Title: DUF3700 domain-containing protein (VIT_19s0014g03130) in Vitis vinifera [E0CSN8]

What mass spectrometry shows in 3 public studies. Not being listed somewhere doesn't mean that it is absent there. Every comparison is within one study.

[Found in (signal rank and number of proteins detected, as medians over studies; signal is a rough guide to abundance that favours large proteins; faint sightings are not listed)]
berry skin (Vitis vinifera with Vitis berlandieri with Vitis riparia) | rank 290 of 1000 (1 study)
berry skin (Vitis vinifera with Vitis labrusca) | rank 320 of 820 (1 study)
berry skin | rank 530 of 1000 (1 study)
leaf petiole (Vitis vinifera with Grapevine red blotch virus) | rank 2300 of 4000 (1 study)

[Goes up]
berry mesocarp of Niagara Rosada grapevine | veraison vs pre-veraison | 5.8× (n=3)
berry mesocarp of Niagara Rosada grapevine | post-veraison vs pre-veraison | 11× (n=3)
berry mesocarp of Niagara Rosada grapevine | post-veraison vs veraison | 1.9× (n=3)